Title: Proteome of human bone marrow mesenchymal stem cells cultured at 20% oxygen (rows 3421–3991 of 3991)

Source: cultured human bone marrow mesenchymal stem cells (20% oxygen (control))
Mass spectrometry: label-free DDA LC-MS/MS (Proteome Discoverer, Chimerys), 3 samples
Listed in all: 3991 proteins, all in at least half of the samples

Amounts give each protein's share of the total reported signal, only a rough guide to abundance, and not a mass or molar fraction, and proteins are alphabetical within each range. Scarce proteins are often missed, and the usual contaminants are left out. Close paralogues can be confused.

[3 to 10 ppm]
Anaphase-promoting complex subunit 7 (ANAPC7); ADP-ribosylation factor-like protein 2 (ARL2); Serine-protein kinase ATM (ATM); Barrier-to-autointegration factor (BANF1); Serine hydrolase BPHL (BPHL); Lys-63-specific deubiquitinase BRCC36 (BRCC3); Coiled-coil domain-containing protein 93 (CCDC93); Cadherin-6 (CDH6); Cysteine and histidine-rich domain-containing protein 1 (CHORDC1).
CCR4-NOT transcription complex subunit 11 (CNOT11); CCR4-NOT transcription complex subunit 7 (CNOT7); Collagen alpha-1(XVI) chain (COL16A1); Dedicator of cytokinesis protein 1 (DOCK1); Protein farnesyltransferase subunit beta (FNTB); FERM domain-containing protein 8 (FRMD8); Glycerophosphodiester phosphodiesterase 1 (GDE1); Geranylgeranyl pyrophosphate synthase (GGPS1); GH3 domain-containing protein (GHDC).
Gephyrin (GPHN); Putative HLA class I histocompatibility antigen, alpha chain H (HLA-H); High mobility group protein 20A (HMG20A); ER lumen protein-retaining receptor 3 (KDELR3); Importin subunit alpha-3 (KPNA4); Mitogen-activated protein kinase kinase kinase 20 (MAP3K20); Alpha-1,6-mannosylglycoprotein 6-beta-N-acetylglucosaminyltransferase A (MGAT5); GATOR2 complex protein MIOS (MIOS); Large ribosomal subunit protein mL55 (MRPL55).
Small ribosomal subunit protein uS14m (MRPS14); NADH dehydrogenase [ubiquinone] 1 alpha subcomplex subunit 8 (NDUFA8); Nischarin (NISCH); Neurogenic locus notch homolog protein 3 (NOTCH3); Nurim (NRM); Oxysterol-binding protein-related protein 2 (OSBPL2); Serine/threonine-protein kinase PAK 1 (PAK1); Serine/threonine-protein kinase PAK 4 (PAK4); Serine/threonine-protein kinase N1 (PKN1).
DNA-directed RNA polymerase III subunit RPC3 (POLR3C); Proteasome assembly chaperone 2 (PSMG2); Receptor-interacting serine/threonine-protein kinase 1 (RIPK1); Regulation of nuclear pre-mRNA domain-containing protein 1A (RPRD1A); Secretory carrier-associated membrane protein 1 (SCAMP1); Protein adenylyltransferase SelO, mitochondrial (SELENOO); Serine incorporator 1 (SERINC1); Actin-histidine N-methyltransferase (SETD3); SNARE-associated protein Snapin (SNAPIN).
Spermatogenesis-associated serine-rich protein 2 (SPATS2); Formylglycine-generating enzyme (SUMF1); Testis-expressed protein 264 (TEX264); Transforming growth factor beta-2 proprotein (TGFB2); Transmembrane protein 14C (TMEM14C); Tensin-2 (TNS2); Mitochondrial import receptor subunit TOM22 homolog (TOMM22); tRNA (guanine(27)-N(2))-dimethyltransferase (TRMT1L); tRNA (adenine(58)-N(1))-methyltransferase non-catalytic subunit TRM6 (TRMT6).
Tuberin (TSC2); Vesicle-associated membrane protein 7 (VAMP7); BUB3-interacting and GLEBS motif-containing protein ZNF207 (ZNF207).

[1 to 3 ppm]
Protein AAR2 homolog (AAR2); BRISC complex subunit Abraxas 2 (ABRAXAS2); Acyl-CoA dehydrogenase family member 10 (ACAD10); Acyl-coenzyme A thioesterase 8 (ACOT8); Medium-chain acyl-CoA ligase ACSF2, mitochondrial (ACSF2); Protein argonaute-2 (AGO2); A-kinase anchor protein 11 (AKAP11); A-kinase anchor protein 13 (AKAP13); A-kinase anchor protein 9 (AKAP9); Proline-rich AKT1 substrate 1 (AKT1S1); GDP-Man:Man(3)GlcNAc(2)-PP-Dol alpha-1,2-mannosyltransferase (ALG11); Dol-P-Man:Man(7)GlcNAc(2)-PP-Dol alpha-1,6-mannosyltransferase (ALG12); RNA demethylase ALKBH5 (ALKBH5); E3 ubiquitin-protein ligase AMFR (AMFR); Ankyrin repeat and KH domain-containing protein 1 (ANKHD1); Ankyrin repeat and IBR domain-containing protein 1 (ANKIB1).
Ankyrin repeat and LEM domain-containing protein 2 (ANKLE2); Ankyrin repeat and MYND domain-containing protein 2 (ANKMY2); Serine/threonine-protein phosphatase 6 regulatory ankyrin repeat subunit A (ANKRD28); AP-5 complex subunit zeta-1 (AP5Z1); Amyloid beta precursor like protein 2 (APLP2); ADP-ribosylation factor GTPase-activating protein 2 (ARFGAP2); Arginine and glutamate-rich protein 1 (ARGLU1); Rho GTPase-activating protein 22 (ARHGAP22); Rho GTPase-activating protein 5 (ARHGAP5); Rho guanine nucleotide exchange factor 12 (ARHGEF12); Rho guanine nucleotide exchange factor 17 (ARHGEF17); AT-rich interactive domain-containing protein 1A (ARID1A); Armadillo repeat-containing protein 1 (ARMC1); Armadillo repeat-containing protein 10 (ARMC10); Armadillo repeat-containing protein 8 (ARMC8); Beta-arrestin-1 (ARRB1).
Arf-GAP with SH3 domain, ANK repeat and PH domain-containing protein 2 (ASAP2); Autophagy-related protein 16-1 (ATG16L1); Atlastin-2 (ATL2); Ataxin-3 (ATXN3); Beta-1,3-glucosyltransferase (B3GLCT); Beta-1,4-galactosyltransferase 7 (B4GALT7); 2-oxoisovalerate dehydrogenase subunit alpha, mitochondrial (BCKDHA); Bcl-2-like protein 13 (BCL2L13); Guided entry of tail-anchored proteins factor CAMLG (CAMLG); Caspase recruitment domain-containing protein 19 (CARD19); E3 ubiquitin-protein ligase CBL (CBL); E3 ubiquitin-protein ligase CBL-B (CBLB); Coiled-coil domain-containing protein 134 (CCDC134); Coiled-coil domain-containing protein 50 (CCDC50); Cerebral cavernous malformations 2 protein (CCM2); Cyclin-K (CCNK).
Cell division cycle protein 27 homolog (CDC27); Cyclin-dependent kinase 13 (CDK13); Protein CDV3 homolog (CDV3); CCAAT/enhancer-binding protein zeta (CEBPZ); Ceramide transfer protein (CERT1); Liver carboxylesterase 1 (CES1); Charged multivesicular body protein 7 (CHMP7); CLIP-associating protein 1 (CLASP1); CLIP-associating protein 2 (CLASP2); Chloride channel CLIC-like protein 1 (CLCC1); Mitochondrial disaggregase (CLPB); CCR4-NOT transcription complex subunit 2 (CNOT2); Protein canopy homolog 4 (CNPY4); Consortin (CNST); Collagen alpha-1(XIV) chain (COL14A1); COMM domain-containing protein 3 (COMMD3).
Atypical kinase COQ8B, mitochondrial (COQ8B); Heme A synthase COX15 (COX15); Cytoplasmic polyadenylation element-binding protein 4 (CPEB4); Ceramide-1-phosphate transfer protein (CPTP); Death domain-containing protein CRADD (CRADD); Peroxisomal carnitine O-octanoyltransferase (CROT); Carboxy-terminal domain RNA polymerase II polypeptide A small phosphatase 1 (CTDSP1); CBP80/20-dependent translation initiation factor (CTIF); Pre-mRNA-splicing factor CWC22 homolog (CWC22); NADH-cytochrome b5 reductase 2 (CYB5R2); Cytochrome P450 20A1 (CYP20A1); Cytochrome P450 2U1 (CYP2U1); CYFIP-related Rac1 interactor B (CYRIB); Decorin (DCN); DCN1-like protein 1 (DCUN1D1); DCN1-like protein 3 (DCUN1D3).
DCN1-like protein 5 (DCUN1D5); ATP-dependent RNA helicase DDX19A (DDX19A); Probable ATP-dependent RNA helicase DDX20 (DDX20); ATP-dependent RNA helicase DDX39A (DDX39A); DENN domain-containing protein 2B (DENND2B); DENN domain-containing protein 4C (DENND4C); Diacylglycerol kinase theta (DGKQ); Dehydrogenase/reductase SDR family member 1 (DHRS1); Pre-mRNA-splicing factor ATP-dependent RNA helicase DHX16 (DHX16); Disco-interacting protein 2 homolog B (DIP2B); Rho GTPase-activating protein 7 (DLC1); Disks large homolog 5 (DLG5); Dystrophin (DMD); Dynamin-1 (DNM1); 2-(3-amino-3-carboxypropyl)histidine synthase subunit 2 (DPH2); Diphthine methyl ester synthase (DPH5).
Dipeptidyl peptidase 8 (DPP8); Dermatan-sulfate epimerase-like protein (DSEL); Dual specificity protein phosphatase 12 (DUSP12); Dual specificity protein phosphatase 23 (DUSP23); Segment polarity protein dishevelled homolog DVL-2 (DVL2); Cytoplasmic dynein 2 heavy chain 1 (DYNC2H1); Echinoderm microtubule-associated protein-like 2 (EML2); Nucleoside diphosphate phosphatase ENTPD5 (ENTPD5); Epidermal growth factor receptor kinase substrate 8-like protein 2 (EPS8L2); DNA excision repair protein ERCC-6-like (ERCC6L); Exonuclease 3'-5' domain-containing protein 2 (EXD2); Acyl-CoA 6-desaturase (FADS2); Glycosaminoglycan xylosylkinase (FAM20B); Fatty acyl-CoA reductase 1 (FAR1); F-box only protein 38 (FBXO38); FHF complex subunit HOOK-interacting protein 1B (FHIP1B).
Ribitol 5-phosphate transferase FKRP (FKRP); Forkhead box protein P1 (FOXP1); FERM domain-containing protein 6 (FRMD6); Tissue alpha-L-fucosidase (FUCA1); GA-binding protein alpha chain (GABPA); Galactose mutarotase (GALM); H/ACA ribonucleoprotein complex subunit 1 (GAR1); Golgi-associated kinase 1B (GASK1B); Gamma-glutamylaminecyclotransferase (GGACT); Glomulin (GLMN); Cytokine-like nuclear factor N-PAC (GLYR1); G-patch domain and KOW motifs-containing protein (GPKOW); Progranulin (GRN); Glycogen synthase kinase-3 beta (GSK3B); Glutathione S-transferase Mu 4 (GSTM4); General transcription factor 3C polypeptide 3 (GTF3C3).
Glucoside xylosyltransferase 1 (GXYLT1); Histone H1.2 (H1-2); Histone deacetylase 2 (HDAC2); Histone deacetylase 3 (HDAC3); 5'-deoxynucleotidase HDDC2 (HDDC2); HEAT repeat-containing protein 3 (HEATR3); HEAT repeat-containing protein 5A (HEATR5A); Inactive hydroxysteroid dehydrogenase-like protein 1 (HSDL1); Putative heat shock protein HSP 90-beta 4 (HSP90AB4P); Heat shock 70 kDa protein 4L (HSPA4L); Serine protease HTRA2, mitochondrial (HTRA2); Huntingtin (HTT); Alpha-L-iduronidase (IDUA); Intraflagellar transport protein 20 homolog (IFT20); Inosine-5'-monophosphate dehydrogenase 1 (IMPDH1); Inositol polyphosphate 1-phosphatase (INPP1).
Integrator complex subunit 10 (INTS10); Integrator complex subunit 14 (INTS14); Integrator complex subunit 4 (INTS4); Importin-13 (IPO13); Interferon regulatory factor 2-binding protein 2 (IRF2BP2); Inositol-3-phosphate synthase 1 (ISYNA1); Integrin beta-3 (ITGB3); Inositol 1,4,5-trisphosphate-gated calcium channel ITPR2 (ITPR2); Intersectin-1 (ITSN1); Junction plakoglobin (JUP); Lysine-specific demethylase 3B (KDM3B); Kelch-like ECH-associated protein 1 (KEAP1); Kinase D-interacting substrate of 220 kDa (KIDINS220); GTPase KRas (KRAS); Keratin, type I cytoskeletal 19 (KRT19); EKC/KEOPS complex subunit LAGE3 (LAGE3).
DNA ligase 3 (LIG3); Lipase maturation factor 1 (LMF1); Leupaxin (LPXN); Leucine-rich repeat-containing protein 41 (LRRC41); Protein LSM14 homolog A (LSM14A); m-AAA protease-interacting protein 1, mitochondrial (MAIP1); MAP kinase-activated protein kinase 3 (MAPKAPK3); Methyl-CpG-binding protein 2 (MECP2); Mediator of RNA polymerase II transcription subunit 1 (MED1); Mediator of RNA polymerase II transcription subunit 23 (MED23); Mitofusin-1 (MFN1); Microsomal glutathione S-transferase 1 (MGST1); Methylmalonic aciduria type A protein, mitochondrial (MMAA); Adenylyltransferase and sulfurtransferase MOCS3 (MOCS3); Motile sperm domain-containing protein 2 (MOSPD2); Mitochondrial pyruvate carrier 2 (MPC2).
Myelin protein zero-like protein 1 (MPZL1); rRNA methyltransferase 3, mitochondrial (MRM3); Maestro heat-like repeat-containing protein family member 1 (MROH1); Large ribosomal subunit protein bL20m (MRPL20); Large ribosomal subunit protein bL21m (MRPL21); Small ribosomal subunit protein bS21m (MRPS21); Small ribosomal subunit protein mS25 (MRPS25); DNA mismatch repair protein Msh3 (MSH3); NADH-ubiquinone oxidoreductase chain 4 (MT-ND4); 5-formyltetrahydrofolate cyclo-ligase (MTHFS); Translation initiation factor IF-2, mitochondrial (MTIF2); Mevalonate kinase (MVK); c-Myc-binding protein (MYCBP); Myosin light chain 6B (MYL6B); Unconventional myosin-X (MYO10); NGFI-A-binding protein 2 (NAB2).
N-acylneuraminate-9-phosphatase (NANP); Nicotinate phosphoribosyltransferase (NAPRT); ATP-dependent (S)-NAD(P)H-hydrate dehydratase (NAXD); Condensin complex subunit 2 (NCAPH); NADH dehydrogenase [ubiquinone] iron-sulfur protein 4, mitochondrial (NDUFS4); E3 ubiquitin-protein ligase NEDD4 (NEDD4); Neurofibromin (NF1); Na(+)/H(+) exchange regulatory cofactor NHE-RF1 (NHERF1); NLR family member X1 (NLRX1); Nucleoside diphosphate kinase, mitochondrial (NME4); Nucleolar protein 11 (NOL11); BOS complex subunit NOMO1 (NOMO1); COUP transcription factor 2 (NR2F2); GTPase NRas (NRAS); 5'-nucleotidase domain-containing protein 3 (NT5DC3); Protein N-terminal asparagine amidohydrolase (NTAN1).
NEDD8 ultimate buster 1 (NUB1); Cytosolic Fe-S cluster assembly factor NUBP1 (NUBP1); Olfactomedin-like protein 3 (OLFML3); Optic atrophy 3 protein (OPA3); Origin recognition complex subunit 2 (ORC2); Oxysterol-binding protein-related protein 3 (OSBPL3); Esterase OVCA2 (OVCA2); Protein PALS1 (PALS1); Protein PALS2 (PALS2); Inactive serine protease PAMR1 (PAMR1); Protein mono-ADP-ribosyltransferase PARP9 (PARP9); mRNA (2'-O-methyladenosine-N(6)-)-methyltransferase (PCIF1); Myomegalin (PDE4DIP); [Pyruvate dehydrogenase [acetyl-transferring]]-phosphatase 1, mitochondrial (PDP1); 3-phosphoinositide-dependent protein kinase 1 (PDPK1); Peroxisomal membrane protein PEX16 (PEX16).
Phosphorylase b kinase regulatory subunit beta (PHKB); Peptidyl-prolyl cis-trans isomerase NIMA-interacting 4 (PIN4); Phosphatidylinositol 4-phosphate 5-kinase type-1 alpha (PIP5K1A); Pirin (PIR); Serine/threonine-protein kinase N2 (PKN2); Lysosomal phospholipase A and acyltransferase (PLA2G15); Tissue-type plasminogen activator (PLAT); Pleckstrin homology domain-containing family A member 5 (PLEKHA5); Phospholipid scramblase 1 (PLSCR1); DNA polymerase epsilon subunit 3 (POLE3); DNA-directed RNA polymerase I subunit RPA1 (POLR1A); Peptidyl-prolyl cis-trans isomerase G (PPIG); Serine/threonine-protein phosphatase 2A 56 kDa regulatory subunit beta isoform (PPP2R5B); Calcineurin subunit B type 1 (PPP3R1); Serine/threonine-protein phosphatase 4 regulatory subunit 3A (PPP4R3A); DNA primase large subunit (PRIM2).
cAMP-dependent protein kinase type I-beta regulatory subunit (PRKAR1B); Protein kinase C delta type (PRKCD); Mitochondrial ribonuclease P catalytic subunit (PRORP); Protein PRRC2C (PRRC2C); Paired mesoderm homeobox protein 2 (PRRX2); Phosphatidylinositol 3,4,5-trisphosphate 3-phosphatase and dual-specificity protein phosphatase PTEN (PTEN); Prothymosin alpha (PTMA); Receptor-type tyrosine-protein phosphatase gamma (PTPRG); Receptor-type tyrosine-protein phosphatase S (PTPRS); Ras-related protein Rab-9A (RAB9A); Geranylgeranyl transferase type-2 subunit beta (RABGGTB); Rab-like protein 2A (RABL2A); Double-strand-break repair protein rad21 homolog (RAD21); Ras-specific guanine nucleotide-releasing factor RalGPS2 (RALGPS2); Ran-binding protein 6 (RANBP6); Ras-related protein Rap-2c (RAP2C).
Ras GTPase-activating protein nGAP (RASAL2); RanBP-type and C3HC4-type zinc finger-containing protein 1 (RBCK1); RNA-binding protein 15 (RBM15); RNA-binding protein with multiple splicing (RBPMS); RNA 3'-terminal phosphate cyclase-like protein (RCL1); Reticulophagy regulator 2 (RETREG2); Ribosomal oxygenase 1 (RIOX1); Rho family-interacting cell polarization regulator 1 (RIPOR1); Ribonuclease H2 subunit C (RNASEH2C); E3 ubiquitin-protein ligase RNF114 (RNF114); E3 ubiquitin-protein ligase RNF25 (RNF25); Replication protein A 32 kDa subunit (RPA2); Ribonuclease P protein subunit p25-like protein (RPP25L); Ribonuclease P protein subunit p40 (RPP40); Regulatory-associated protein of mTOR (RPTOR); Sterile alpha motif domain-containing protein 9-like (SAMD9L).
SR-related and CTD-associated factor 4 (SCAF4); SR-related and CTD-associated factor 8 (SCAF8); Selenocysteine lyase (SCLY); Epimerase family protein SDR39U1 (SDR39U1); Selenoprotein H (SELENOH); Ethanolaminephosphotransferase 1 (SELENOI); SH3 domain-binding protein 1 (SH3BP1); Sharpin (SHARPIN); SH3KBP1-binding protein 1 (SHKBP1); SID1 transmembrane family member 2 (SIDT2); Tyrosine-protein phosphatase non-receptor type substrate 1 (SIRPA); Proton-coupled zinc antiporter SLC30A1 (SLC30A1); Large neutral amino acids transporter small subunit 1 (SLC7A5); SAFB-like transcription modulator (SLTM); SWI/SNF-related matrix-associated actin-dependent regulator of chromatin subfamily D member 2 (SMARCD2); Sphingomyelin phosphodiesterase 4 (SMPD4).
Histone-lysine N-methyltransferase SMYD3 (SMYD3); Protein-lysine N-trimethyltransferase SMYD5 (SMYD5); Sorting nexin-33 (SNX33); Sorting nexin-8 (SNX8); Son of sevenless homolog 1 (SOS1); SPATS2-like protein (SPATS2L); Maspardin (SPG21); Protein spinster homolog 1 (SPNS1); Serine/arginine repetitive matrix protein 2 (SRRM2); Cohesin subunit SA-1 (STAG1); Cohesin subunit SA-2 (STAG2); StAR-related lipid transfer protein 13 (STARD13); Serine/threonine-protein kinase 26 (STK26); Serine/threonine-protein kinase 3 (STK3); Serine/threonine-protein kinase 4 (STK4); Striatin-4 (STRN4).
Syntaxin-18 (STX18); Syntaxin-5 (STX5); Suppressor of fused homolog (SUFU); Transcription elongation factor SPT4 (SUPT4H1); Surfeit locus protein 1 (SURF1); Serine/threonine-protein kinase TAO1 (TAOK1); Threonine--tRNA ligase, mitochondrial (TARS2); TBC1 domain family member 10A (TBC1D10A); TBC1 domain family member 10B (TBC1D10B); Tubulin-specific chaperone cofactor E-like protein (TBCEL); TATA box-binding protein-like 1 (TBPL1); Treacle protein (TCOF1); Poly(A) RNA polymerase GLD2 (TENT2); Dimethyladenosine transferase 1, mitochondrial (TFB1M); THO complex subunit 1 (THOC1); THO complex subunit 2 (THOC2).
THO complex subunit 3 (THOC3); Transducin-like enhancer protein 3 (TLE3); Protein lifeguard 3 (TMBIM1); Protein kish-A (TMEM167A); Transmembrane protein 205 (TMEM205); Tumor necrosis factor alpha-induced protein 2 (TNFAIP2); Tumor protein p53-inducible protein 11 (TP53I11); EKC/KEOPS complex subunit TPRKB (TPRKB); Protein-tyrosine sulfotransferase 1 (TPST1); Trafficking protein particle complex subunit 1 (TRAPPC1); Trafficking protein particle complex subunit 12 (TRAPPC12); E3 ubiquitin-protein ligase TRIM38 (TRIM38); Thyroid receptor-interacting protein 6 (TRIP6); tRNA (uracil-5-)-methyltransferase homolog A (TRMT2A); tRNA (guanine(37)-N(1))-methyltransferase (TRMT5); Mitochondrial tRNA-specific 2-thiouridylase 1 (TRMU).
Transient receptor potential cation channel subfamily M member 4 (TRPM4); Transformation/transcription domain-associated protein (TRRAP); Hamartin (TSC1); Tetratricopeptide repeat protein 28 (TTC28); Tubulin beta-8 chain (TUBB8); Thioredoxin-interacting protein (TXNIP); Thioredoxin reductase 2, mitochondrial (TXNRD2); Ubiquitin-conjugating enzyme E2 Q1 (UBE2Q1); Ubiquitin-conjugating enzyme E2 R2 (UBE2R2); Ubiquitin conjugation factor E4 B (UBE4B); E3 ubiquitin-protein ligase UBR1 (UBR1); Uridine-cytidine kinase 2 (UCK2); Ufm1-specific protease 2 (UFSP2); Ubiquinol-cytochrome c reductase complex assembly factor 2 (UQCC2); Vesicle transport protein USE1 (USE1); Ubiquitin carboxyl-terminal hydrolase 48 (USP48).
Ubiquitin carboxyl-terminal hydrolase 8 (USP8); U3 small nucleolar RNA-associated protein 15 homolog (UTP15); U3 small nucleolar RNA-associated protein 25 homolog (UTP25); Something about silencing protein 10 (UTP3); U3 small nucleolar RNA-associated protein 4 homolog (UTP4); Protein UXT (UXT); Vesicle-associated membrane protein 3 (VAMP3); Protein virilizer homolog (VIRMA); Vacuolar ATPase assembly protein VMA22 (VMA22); Intermembrane lipid transfer protein VPS13D (VPS13D); Vacuolar protein sorting-associated protein 28 homolog (VPS28); Vacuolar protein-sorting-associated protein 36 (VPS36); Syndetin (VPS50); von Willebrand factor A domain-containing protein 5A (VWA5A); von Willebrand factor A domain-containing protein 8 (VWA8); Actin nucleation-promoting factor WASL (WASL).
WD repeat-containing protein 36 (WDR36); WD repeat-containing protein 46 (WDR46); WD repeat-containing protein 47 (WDR47); WD repeat-containing protein 5 (WDR5); WD repeat-containing protein 55 (WDR55); tRNA (34-2'-O)-methyltransferase regulator WDR6 (WDR6); WD repeat domain phosphoinositide-interacting protein 1 (WIPI1); Protein wntless homolog (WLS); NEDD4-like E3 ubiquitin-protein ligase WWP2 (WWP2); Xaa-Pro aminopeptidase 3 (XPNPEP3); Exportin-4 (XPO4); Xylosyltransferase 1 (XYLT1); Transcriptional repressor protein YY1 (YY1); Zinc finger CCCH domain-containing protein 14 (ZC3H14); Zinc finger ZZ-type and EF-hand domain-containing protein 1 (ZZEF1).

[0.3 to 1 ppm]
Adenylate cyclase type 7 (ADCY7); Protein ELYS (AHCTF1); Ankyrin-3 (ANK3); Protein APCDD1-like (APCDD1L); Arginyl-tRNA--protein transferase 1 (ATE1); Atlastin-1 (ATL1); ATP synthase F(0) complex subunit j, mitochondrial (ATP5MJ); Probable phospholipid-transporting ATPase IIA (ATP9A); Cdc42 effector protein 1 (CDC42EP1); Cyclin-dependent kinase 7 (CDK7); Cyclin-dependent kinase inhibitor 2A (CDKN2A).
Centrosome-associated protein CEP250 (CEP250); Carbohydrate sulfotransferase 3 (CHST3); Alpha-catulin (CTNNAL1); DDB1- and CUL4-associated factor 13 (DCAF13); ATP-dependent RNA helicase DDX19B (DDX19B); D-glutamate cyclase, mitochondrial (DGLUCY); DnaJ homolog subfamily B member 6 (DNAJB6); Dolichyldiphosphatase 1 (DOLPP1); Protein ecdysoneless homolog (ECD); Evolutionarily conserved signaling intermediate in Toll pathway, mitochondrial (ECSIT); ER degradation-enhancing alpha-mannosidase-like protein 2 (EDEM2).
Elongator complex protein 4 (ELP4); Ribosomal RNA small subunit methyltransferase NEP1 (EMG1); Exosome complex component RRP40 (EXOSC3); 40-kDa huntingtin-associated protein (F8A1); Tyrosine-protein kinase Fyn (FYN); Glycolipid transfer protein (GLTP); Golgi pH regulator B (GPR89B); Phospholipid hydroperoxide glutathione peroxidase GPX4 (GPX4); Transcription initiation factor IIE subunit beta (GTF2E2); Histone H2B type 1-B (H2BC3); BLOC-2 complex member HPS6 (HPS6).
Heat shock 70 kDa protein 1-like (HSPA1L); Putative hydroxypyruvate isomerase (HYI); Inositol polyphosphate-4-phosphatase type I A (INPP4A); Integrator complex subunit 9 (INTS9); Isochorismatase domain-containing protein 1 (ISOC1); Katanin p60 ATPase-containing subunit A-like 1 (KATNAL1); E3 ubiquitin-protein ligase KCMF1 (KCMF1); BTB/POZ domain-containing adapter for CUL3-mediated RhoA degradation protein 3 (KCTD10); BTB/POZ domain-containing protein KCTD9 (KCTD9); ER lumen protein-retaining receptor 2 (KDELR2); Kinesin-like protein KIF13A (KIF13A).
Kin of IRRE-like protein 1 (KIRREL1); Kinesin light chain 2 (KLC2); Ribosomal biogenesis protein LAS1L (LAS1L); LIX1-like protein (LIX1L); Lysosomal cobalamin transport escort protein LMBD1 (LMBRD1); Protein MANBAL (MANBAL); MAP/microtubule affinity-regulating kinase 3 (MARK3); Nucleotidyltransferase MB21D2 (MB21D2); Methyl-CpG-binding domain protein 3 (MBD3); NADP-dependent malic enzyme, mitochondrial (ME3); Alpha-1,3-mannosyl-glycoprotein 4-beta-N-acetylglucosaminyltransferase B (MGAT4B).
Muskelin (MKLN1); Microtubule cross-linking factor 2 (MTCL2); Myosin-11 (MYH11); Protein Niban 1 (NIBAN1); Nucleolar protein 3 (NOL3); Ubiquitin thioesterase otulin (OTULIN); Protein mono-ADP-ribosyltransferase PARP14 (PARP14); Protein polybromo-1 (PBRM1); PHD finger protein 6 (PHF6); Plexin domain-containing protein 2 (PLXDC2); Paraneoplastic antigen Ma1 (PNMA1).
5'-AMP-activated protein kinase subunit beta-1 (PRKAB1); cGMP-dependent protein kinase 1 (PRKG1); Ras-related protein Rab-4B (RAB4B); RNA-binding protein 5 (RBM5); Retinol dehydrogenase 13 (RDH13); Guanine nucleotide exchange factor subunit RIC1 (RIC1); E3 ubiquitin-protein ligase RNF123 (RNF123); E3 ubiquitin-protein ligase BRE1A (RNF20); Protein S100-A16 (S100A16); Myotubularin-related protein 13 (SBF2); SAGA-associated factor 29 (SGF29).
Sphingosine-1-phosphate phosphatase 1 (SGPP1); NAD-dependent protein deacetylase sirtuin-3, mitochondrial (SIRT3); Solute carrier family 38 member 10 (SLC38A10); Choline transporter-like protein 1 (SLC44A1); Kanadaptin (SLC4A1AP); Sodium- and chloride-dependent taurine transporter (SLC6A6); Serine/threonine-protein kinase SMG1 (SMG1); Sorting nexin-29 (SNX29); SPRY domain-containing protein 4 (SPRYD4); Protein phosphatase Slingshot homolog 3 (SSH3); STAGA complex 65 subunit gamma (SUPT7L).
KICSTOR complex protein SZT2 (SZT2); TBC1 domain family member 4 (TBC1D4); TRPM8 channel-associated factor 2 (TCAF2); Membralin (TMEM259); Transmembrane protein with metallophosphoesterase domain (TMPPE); Thiopurine S-methyltransferase (TPMT); Tripartite motif-containing protein 2 (TRIM2); Tripartite motif-containing protein 26 (TRIM26); Testis-specific Y-encoded-like protein 1 (TSPYL1); U3 small nucleolar RNA-associated protein 18 homolog (UTP18); Wings apart-like protein homolog (WAPL).
WASH complex subunit 3 (WASHC3); WD repeat-containing protein 81 (WDR81); Zinc finger CCCH domain-containing protein 7B (ZC3H7B); Zinc finger C3HC-type protein 1 (ZC3HC1); Zinc finger SWIM domain-containing protein 8 (ZSWIM8).

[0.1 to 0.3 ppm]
Acyl-CoA synthetase short-chain family member 3, mitochondrial (ACSS3); Arf-GAP with GTPase, ANK repeat and PH domain-containing protein 1 (AGAP1); A-kinase anchor protein 8 (AKAP8); AP-5 complex subunit beta-1 (AP5B1); Dual E2 ubiquitin-conjugating enzyme/E3 ubiquitin-protein ligase BIRC6 (BIRC6); Bromodomain-containing protein 4 (BRD4); CCHC-type zinc finger nucleic acid binding protein (CNBP); Ubiquitin carboxyl-terminal hydrolase CYLD (CYLD); Probable ATP-dependent RNA helicase DHX37 (DHX37); Probable ATP-dependent RNA helicase DHX40 (DHX40); Disco-interacting protein 2 homolog A (DIP2A); FHF complex subunit HOOK-interacting protein 2B (FHIP2B); Ganglioside-induced differentiation-associated protein 1 (GDAP1); ARF GTPase-activating protein GIT1 (GIT1); ER lumen protein-retaining receptor 1 (KDELR1); Mediator of DNA damage checkpoint protein 1 (MDC1); Mortality factor 4-like protein 1 (MORF4L1); Dehydrodolichyl diphosphate synthase complex subunit NUS1 (NUS1); Oxysterol-binding protein-related protein 1 (OSBPL1A); SCY1-like protein 2 (SCYL2); Protein-associating with the carboxyl-terminal domain of ezrin (SCYL3); Peroxisomal membrane protein PMP34 (SLC25A17); Long-chain fatty acid transport protein 3 (SLC27A3); Vacuolar protein sorting-associated protein 37C (VPS37C).
NFX1-type zinc finger-containing protein 1 (ZNFX1).

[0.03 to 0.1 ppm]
Phosphatidylinositide phosphatase SAC2 (INPP5F).

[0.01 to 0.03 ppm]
Codanin-1 (CDAN1).